== Elongation factor Tu-A (tufA) in Pseudomonas putida ==

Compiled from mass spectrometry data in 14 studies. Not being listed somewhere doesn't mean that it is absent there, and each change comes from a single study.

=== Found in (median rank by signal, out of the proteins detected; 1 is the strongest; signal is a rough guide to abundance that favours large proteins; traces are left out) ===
  cultured cells | #170 of 2000 (14 studies, middle half 96 to 240)

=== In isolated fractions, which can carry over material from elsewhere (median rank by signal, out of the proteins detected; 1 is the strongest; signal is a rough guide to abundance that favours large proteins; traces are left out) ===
  cultured cells, culture medium | #95 of 470 (1 study)

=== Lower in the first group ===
  Pseudomonas putida KT2440 strain HGL0638 cultured in M9 glucose medium | isoprenol vs no isoprenol | 1.5x (n=3)
  Pseudomonas putida KT2440 strain HGL0640 cultured in M9 glucose medium | isoprenol vs no isoprenol | 2x (n=3)
  Pseudomonas putida KT2440 CRISPRi strains engineered for isoprenol production | CRISPRi PP_0812+PP_0813+PP_4189 vs control strain | 2.3x (n=3)